Arabidopsis thaliana anac mutant roots: 10 mM versus 1 mM nitrate (1 to 163 of 327)

Seedlings of an Arabidopsis thaliana mutant in a NAC-family transcription factor, referred to only as anac, were grown for 11 days on plates with 10 mM or 1 mM potassium nitrate. Their whole roots were compared by label-free proteomics. NAC proteins are a large plant-specific family of transcription factors, several of which take part in nitrogen and root developmental responses.

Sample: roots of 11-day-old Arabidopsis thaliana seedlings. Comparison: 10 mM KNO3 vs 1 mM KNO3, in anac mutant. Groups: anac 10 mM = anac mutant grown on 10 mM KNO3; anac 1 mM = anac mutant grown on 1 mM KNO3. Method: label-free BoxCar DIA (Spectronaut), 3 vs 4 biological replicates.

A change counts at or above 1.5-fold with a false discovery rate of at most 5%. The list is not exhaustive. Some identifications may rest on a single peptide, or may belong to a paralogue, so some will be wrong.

Of 7052 proteins compared, 86 were higher and 241 lower in “anac 10 mM” than in “anac 1 mM”.

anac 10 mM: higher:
At2g23120 (Late embryogenesis abundant protein%2C group 6): 430-fold, 3/3 agree, q=0.001; At5g51180 (alpha/beta-Hydrolases superfamily protein): 110-fold, 3/3 agree, q=0.02; NRT2.6 (High affinity nitrate transporter 2.6): 10-fold, 3/3 agree, q=0.02; FSD1 (Superoxide dismutase [Fe] 1, chloroplastic): 9.3-fold, 3/3 agree, q=0.01; At2g43890 (Pectin lyase-like superfamily protein): 8-fold, 3/3 agree, q=0.02; CCH (Copper transport protein CCH): 5-fold, 3/3 agree, q=0.01; PHT1-1 (Inorganic phosphate transporter 1-1): 4.3-fold, 3/3 agree, q=0.0009; MTV1 (Protein MODIFIED TRANSPORT TO THE VACUOLE 1): 4.1-fold, 3/3 agree, q=0.03; At1g78830 (EP1-like glycoprotein 2): 3.8-fold, 3/3 agree, q=0.007; ASD1 (Alpha-L-arabinofuranosidase 1): 3.6-fold, 3/3 agree, q=0.003; At1g30820 (CTP synthase family protein): 3.3-fold, 3/3 agree, q=0.008; PCMP-H76 (Pentatricopeptide repeat-containing protein At3g47530): 3.3-fold, 2/2 agree, q=0.02; PARP2 (Poly [ADP-ribose] polymerase 2): 3.3-fold, 3/3 agree, q=0.02; AT5G26580 (AGAMOUS-like-34): 3-fold, 3/3 agree, q=0.04; TPS9 (Probable alpha,alpha-trehalose-phosphate synthase [UDP-forming] 9): 3-fold, 3/3 agree, q=0.01; AT4G38810 (Calcium-binding EF-hand family protein): 2.8-fold, 3/3 agree, q=0.05; CLC-A (Chloride channel protein CLC-a): 2.8-fold, 3/3 agree, q=0.008; UGT85A1 (UDP-glycosyltransferase 85A1): 2.7-fold, 3/3 agree, q=0.009; BGAL4 (Beta-galactosidase 4): 2.7-fold, 3/3 agree, q=0.006; CYP84A1 (Cytochrome P450 84A1): 2.6-fold, 3/3 agree, q=0.006; BXL2 (Probable beta-D-xylosidase 2): 2.4-fold, 3/3 agree, q=0.03; At5g26280 (TRAF-like family protein): 2.4-fold, 3/3 agree, q=0.003; At5g38840 (SMAD/FHA domain-containing protein): 2.3-fold, 3/3 agree, q=0.01.
PER69 (Peroxidase 69): 2.3-fold, 3/3 agree, q=0.003; CAT1 (Catalase-1): 2.3-fold, 3/3 agree, q=0.005; TIP1-1 (Aquaporin TIP1-1): 2.2-fold, 3/3 agree, q=0.008; At1g30730 (Berberine bridge enzyme-like 11): 2.1-fold, 3/3 agree, q=0.008; APY3 (Probable apyrase 3): 2.1-fold, 3/3 agree, q=0.02; ASY2 (Meiosis-specific protein ASY2): 2.1-fold, 3/3 agree, q=0.008; At2g43240 (CMP-sialic acid transporter 2): 2.1-fold, 3/3 agree, q=0.04; STP4 (Sugar transport protein 4): 2.1-fold, 3/3 agree, q=0.007; EXPA9 (Expansin-A9): 2-fold, 3/3 agree, q=0.003; GATB (Glutamyl-tRNA(Gln) amidotransferase subunit B, chloroplastic/mitochondrial): 2-fold, 3/3 agree, q=0.01; TIP1-2 (Aquaporin TIP1-2): 2-fold, 3/3 agree, q=0.03; PER21 (Peroxidase 21): 1.9-fold, 3/3 agree, q=0.02; AAE3 (Oxalate--CoA ligase): 1.9-fold, 3/3 agree, q=0.02; CASP2 (Casparian strip membrane protein 2): 1.9-fold, 3/3 agree, q=0.03; At2g41810 (imidazolonepropionase (Protein of unknown function%2C DUF642)): 1.9-fold, 3/3 agree, q=0.004; RIBA2 (Monofunctional riboflavin biosynthesis protein RIBA 2, chloroplastic): 1.9-fold, 3/3 agree, q=0.02; At5g11420 (BIIDXI-like protein At5g11420): 1.9-fold, 3/3 agree, q=0.01; At5g62340 (Plant invertase/pectin methylesterase inhibitor superfamily protein): 1.8-fold, 3/3 agree, q=0.002; At1g78850 (EP1-like glycoprotein 3): 1.8-fold, 3/3 agree, q=0.008; PIP2-2 (Aquaporin PIP2-2): 1.8-fold, 3/3 agree, q=0.02; At5g43830 (aluminum induced protein with YGL and LRDR motifs): 1.8-fold, 3/3 agree, q=0.02; OTU5 (OVARIAN TUMOR DOMAIN-containing deubiquitinating enzyme 5): 1.8-fold, 3/3 agree, q=0.04; At2g43610 (Endochitinase At2g43610): 1.8-fold, 3/3 agree, q=0.02.
PHS1 (Alpha-glucan phosphorylase 1): 1.8-fold, 3/3 agree, q=0.04; ALDH12A1 (Delta-1-pyrroline-5-carboxylate dehydrogenase 12A1, mitochondrial): 1.8-fold, 3/3 agree, q=0.003; At3g20710 (Putative F-box/kelch-repeat protein At3g20710): 1.8-fold, 3/3 agree, q=0.01; At2g15860 (BAT2 domain protein): 1.7-fold, 3/3 agree, q=0.03; At1g78860 (EP1-like glycoprotein 4): 1.7-fold, 3/3 agree, q=0.007; CGS1 (Cystathionine gamma-synthase 1, chloroplastic): 1.7-fold, 3/3 agree, q=0.03; PELPK1 (Protein PELPK1): 1.7-fold, 3/3 agree, q=0.02; At5g28220 (Protein prenylyltransferase superfamily protein): 1.7-fold, 3/3 agree, q=0.05; At1g10140 (At1g10140): 1.7-fold, 3/3 agree, q=0.01; EXPA17 (Putative expansin-A17): 1.7-fold, 3/3 agree, q=0.003; TIP2-1 (Aquaporin TIP2-1): 1.7-fold, 3/3 agree, q=0.02; P5CSA (Delta-1-pyrroline-5-carboxylate synthase A): 1.7-fold, 3/3 agree, q=0.01; At3g23180 (HR-like lesion-inducing protein-like protein): 1.6-fold, 3/3 agree, q=0.02; NUG2 (Nuclear/nucleolar GTPase 2): 1.6-fold, 3/3 agree, q=0.05; NAI2 (TSA1-like protein): 1.6-fold, 3/3 agree, q=0.03; At5g23920 (transmembrane protein): 1.6-fold, 3/3 agree, q=0.04; XYLA (Xylose isomerase): 1.6-fold, 3/3 agree, q=0.008; RPT2 (Root phototropism protein 2): 1.6-fold, 3/3 agree, q=0.04; At5g12940 (Leucine-rich repeat (LRR) family protein): 1.6-fold, 3/3 agree, q=0.003; BGAL6 (Beta-galactosidase 6): 1.6-fold, 3/3 agree, q=0.02; At4g24780 (Probable pectate lyase 18): 1.6-fold, 3/3 agree, q=0.03; CRD1 (Magnesium-protoporphyrin IX monomethyl ester [oxidative] cyclase, chloroplastic): 1.6-fold, 3/3 agree, q=0.01; SDH (Sorbitol dehydrogenase): 1.6-fold, 3/3 agree, q=0.01.
NOF1 (Protein NUCLEOLAR FACTOR 1): 1.6-fold, 3/3 agree, q=0.007; RPA2B (Replication protein A 32 kDa subunit B): 1.6-fold, 3/3 agree, q=0.01; XK2 (Xylulose kinase 2): 1.6-fold, 3/3 agree, q=0.01; RPL36A (Large ribosomal subunit protein eL36z): 1.6-fold, 3/3 agree, q=0.02; At1g12010 (1-aminocyclopropane-1-carboxylate oxidase 3): 1.6-fold, 3/3 agree, q=0.03; MLP43 (MLP-like protein 43): 1.6-fold, 3/3 agree, q=0.03; PIP2-1 (Aquaporin PIP2-1): 1.5-fold, 3/3 agree, q=0.03; PER45 (Peroxidase 45): 1.5-fold, 3/3 agree, q=0.008; NUP1 (Nuclear pore complex protein NUP1): 1.5-fold, 3/3 agree, q=0.02; At1g21200 (sequence-specific DNA binding transcription factor): 1.5-fold, 3/3 agree, q=0.05; At4g23590 (Probable aminotransferase TAT4): 1.5-fold, 3/3 agree, q=0.02; BHLH35 (Transcription factor bHLH35): 1.5-fold, 3/3 agree, q=0.02.

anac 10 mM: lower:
At5g39120 (Germin-like protein subfamily 1 member 15): 870-fold, 3/3 agree, q=0.001; At1g12930 (ARM repeat superfamily protein): 450-fold, 2/2 agree, q=0.03; LARP6A (La-related protein 6A): 430-fold, 3/3 agree, q=0.002; VTE1 (Tocopherol cyclase, chloroplastic): 320-fold, 3/3 agree, q=0.01; At5g37690 (GDSL esterase/lipase At5g37690): 300-fold, 2/2 agree, q=0.004; ARPN (Basic blue protein): 300-fold, 3/3 agree, q=0.02; At4g22730 (Leucine-rich repeat protein kinase family protein): 260-fold, 3/3 agree, q=0.0009; HMG2 (3-hydroxy-3-methylglutaryl-coenzyme A reductase 2): 200-fold, 3/3 agree, q=0.01.
SZE1 (Serine/threonine-protein kinase SZE1): 170-fold, 3/3 agree, q=0.004; At3g07000 (Cysteine/Histidine-rich C1 domain family protein): 160-fold, 3/3 agree, q=0.003; At2g37540 (NAD(P)-binding Rossmann-fold superfamily protein): 110-fold, 2/2 agree, q=0.006; VPS3 (Vacuolar sorting protein 3): 100-fold, 3/3 agree, q=0.02; REIL1 (Cytoplasmic 60S subunit biogenesis factor REI1 homolog 1): 14-fold, 3/3 agree, q=0.02; IGMT4 (Indole glucosinolate O-methyltransferase 4): 9.4-fold, 2/2 agree, q=0.004; IGMT3 (Indole glucosinolate O-methyltransferase 3): 7-fold, 3/3 agree, q=0.0008; AHP3 (Histidine-containing phosphotransfer protein 3): 6.8-fold, 3/3 agree, q=0.03.
CYP71B9 (Cytochrome P450 71B9): 6.7-fold, 3/3 agree, q=0.006; CYP71A12 (Cytochrome P450 71A12): 6.3-fold, 3/3 agree, q=0.009; UGT72E2 (UDP-glycosyltransferase 72E2): 6.1-fold, 3/3 agree, q=0.03; UGT87A2 (UDP-glycosyltransferase 87A2): 5.6-fold, 3/3 agree, q=0.003; FOX2 (Berberine bridge enzyme-like 4): 5.6-fold, 3/3 agree, q=0.01; AT4G12290 (Copper amine oxidase family protein): 5.5-fold, 2/2 agree, q=0.02; DUR3 (Urea-proton symporter DUR3): 5.4-fold, 3/3 agree, q=0.02; FOX1 (Berberine bridge enzyme-like 3): 5.2-fold, 3/3 agree, q=0.005.
GSTF6 (Glutathione S-transferase F6): 5.2-fold, 3/3 agree, q=0.01; At5g38900 (Thioredoxin superfamily protein): 5.1-fold, 3/3 agree, q=0.003; At3g27200 (Cupredoxin superfamily protein): 5.1-fold, 3/3 agree, q=0.02; PEN3 (Tirucalladienol synthase): 4.9-fold, 3/3 agree, q=0.05; AT4G14060 (Polyketide cyclase/dehydrase and lipid transport superfamily protein): 4.9-fold, 3/3 agree, q=0.02; At1g11300 (G-type lectin S-receptor-like serine/threonine-protein kinase At1g11300): 4.7-fold, 2/2 agree, q=0.004; CSD1 (Superoxide dismutase [Cu-Zn] 1): 4.6-fold, 3/3 agree, q=0.0008; At5g22140 (FAD/NAD(P)-binding oxidoreductase family protein): 4.2-fold, 3/3 agree, q=0.004.
MPT2 (Mitochondrial phosphate carrier protein 2, mitochondrial): 4.1-fold, 2/2 agree, q=0.006; CCS (Copper chaperone for superoxide dismutase, chloroplastic/cytosolic): 3.9-fold, 3/3 agree, q=0.0009; At4g37480 (Chaperone DnaJ-domain superfamily protein): 3.8-fold, 3/3 agree, q=0.005; AEE10 (Probable acyl-activating enzyme 10): 3.8-fold, 3/3 agree, q=0.03; OSM34 (Osmotin-like protein OSM34): 3.7-fold, 3/3 agree, q=0.01; ChiC (Class V chitinase): 3.7-fold, 3/3 agree, q=0.0009; BAM1 (Beta-amylase 1, chloroplastic): 3.6-fold, 3/3 agree, q=0.008; SPS4 (Sucrose-phosphate synthase 4): 3.6-fold, 3/3 agree, q=0.02.
At1g12200 (Flavin-containing monooxygenase FMO GS-OX-like 2): 3.5-fold, 3/3 agree, q=0.03; AAH (Allantoate deiminase): 3.4-fold, 3/3 agree, q=0.008; GSTU10 (Glutathione S-transferase U10): 3.4-fold, 3/3 agree, q=0.003; CYP716A2 (Cytochrome P450 716A2): 3.3-fold, 3/3 agree, q=0.03; ABCA2 (ABC transporter A family member 2): 3.3-fold, 3/3 agree, q=0.0009; OCT5 (Organic cation/carnitine transporter 5): 3.3-fold, 3/3 agree, q=0.003; AN (C-terminal binding protein AN): 3.2-fold, 3/3 agree, q=0.02; At1g67360 (REF/SRPP-like protein At1g67360): 3.2-fold, 3/3 agree, q=0.005.
4CL4 (4-coumarate--CoA ligase 4): 3.2-fold, 3/3 agree, q=0.002; NIA2 (Nitrate reductase [NADH] 2): 3.2-fold, 3/3 agree, q=0.0009; OPR1 (12-oxophytodienoate reductase 1): 3.2-fold, 3/3 agree, q=0.002; PDF2.2 (Defensin-like protein 2): 3.1-fold, 3/3 agree, q=0.03; At1g63310 (Uncharacterized protein At1g63310): 3.1-fold, 3/3 agree, q=0.04; IGMT1 (Indole glucosinolate O-methyltransferase 1): 3-fold, 3/3 agree, q=0.003; AtMg01030 (Uncharacterized mitochondrial protein AtMg01030): 3-fold, 2/2 agree, q=0.002; CRPK1 (Cold-responsive protein kinase 1): 2.9-fold, 3/3 agree, q=0.01.
COBL8 (COBRA-like protein 8): 2.8-fold, 3/3 agree, q=0.02; At4g23680 (Polyketide cyclase/dehydrase and lipid transport superfamily protein): 2.8-fold, 3/3 agree, q=0.01; HST (Shikimate O-hydroxycinnamoyltransferase): 2.8-fold, 3/3 agree, q=0.001; AMT1-3 (Ammonium transporter 1 member 3): 2.8-fold, 3/3 agree, q=0.02; At1g13520 ((thale cress) hypothetical protein): 2.8-fold, 3/3 agree, q=0.04; ABC1K1 (Protein ACTIVITY OF BC1 COMPLEX KINASE 1, chloroplastic): 2.7-fold, 3/3 agree, q=0.05; At1g18980 (Germin-like protein subfamily T member 2): 2.7-fold, 3/3 agree, q=0.01; XTH32 (Probable xyloglucan endotransglucosylase/hydrolase protein 32): 2.7-fold, 3/3 agree, q=0.01.
PLC7 (Phosphoinositide phospholipase C 7): 2.7-fold, 3/3 agree, q=0.02; ECH2 (Enoyl-CoA hydratase 2, peroxisomal): 2.7-fold, 3/3 agree, q=0.02; PAP6 (Plastid-lipid-associated protein 6, chloroplastic): 2.7-fold, 3/3 agree, q=0.02; PAL1 (Phenylalanine ammonia-lyase 1): 2.7-fold, 3/3 agree, q=0.0009; GSTU22 (Glutathione S-transferase U22): 2.7-fold, 3/3 agree, q=0.001; 4CL1 (4-coumarate--CoA ligase 1): 2.6-fold, 3/3 agree, q=0.0008; At5g42720 (Glycosyl hydrolase family 17 protein): 2.6-fold, 3/3 agree, q=0.005; At4g17550 (Putative glycerol-3-phosphate transporter 4): 2.6-fold, 3/3 agree, q=0.001.
PGDH2 (D-3-phosphoglycerate dehydrogenase 2, chloroplastic): 2.6-fold, 3/3 agree, q=0.003; CYP71A27 (Cytochrome P450 71A27): 2.6-fold, 3/3 agree, q=0.004; UGT76C2 (UDP-glycosyltransferase 76C2): 2.6-fold, 3/3 agree, q=0.04; ATHB-4 (Homeobox-leucine zipper protein ATHB-4): 2.5-fold, 3/3 agree, q=0.02; At2g41380 (S-adenosyl-L-methionine-dependent methyltransferases superfamily protein): 2.5-fold, 3/3 agree, q=0.03; KIP (Protein KINKY POLLEN): 2.5-fold, 3/3 agree, q=0.02; LTPG22 (Non-specific lipid transfer protein GPI-anchored 22): 2.5-fold, 3/3 agree, q=0.001; At3g59080 (Eukaryotic aspartyl protease family protein): 2.5-fold, 3/3 agree, q=0.02.
AMT1-5 (Putative ammonium transporter 1 member 5): 2.5-fold, 3/3 agree, q=0.01; At2g15220 (Plant basic secretory protein (BSP) family protein): 2.5-fold, 3/3 agree, q=0.03.

NRT2.6 and CLC-a are higher at 10 mM, while the urea transporter DUR3 and the ammonium transporter AMT1-5 are lower. Indole glucosinolate and camalexin enzymes (IGMT3, IGMT4, CYP71A12, CYP71B9, GSTF6) are also lower at high nitrate. The iron superoxide dismutase FSD1 and the copper chaperone CCH are higher at 10 mM, which may reflect copper status differing between plates rather than nitrate itself.